KIAA1191 (Putative monooxygenase p33MONOX) in Sus scrofa

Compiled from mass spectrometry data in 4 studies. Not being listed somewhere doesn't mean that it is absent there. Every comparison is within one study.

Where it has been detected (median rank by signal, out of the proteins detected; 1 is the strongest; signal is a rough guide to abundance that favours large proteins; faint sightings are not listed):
* caudate nucleus | #3500 of 5100 (1 study)
* pancreas | #4400 of 6500 (2 studies, 4100 to 4700)
* pancreatic ductal organoids | #5800 of 8300 (1 study)